# Photosystem I reaction center subunit III (VIT_00s0125g00280), Vitis vinifera

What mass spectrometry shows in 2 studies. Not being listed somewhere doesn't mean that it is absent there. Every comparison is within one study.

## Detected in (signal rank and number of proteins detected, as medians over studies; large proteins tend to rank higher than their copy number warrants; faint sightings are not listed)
- berry skin; rank 350 of 1000 (1 study)
- berry skin (Vitis vinifera with Vitis berlandieri with Vitis riparia); rank 420 of 1000 (1 study)
- berry skin (Vitis vinifera with Vitis labrusca); rank 520 of 820 (1 study)

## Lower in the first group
- berry mesocarp of Niagara Rosada grapevine | post-veraison vs pre-veraison | 2x (n=3)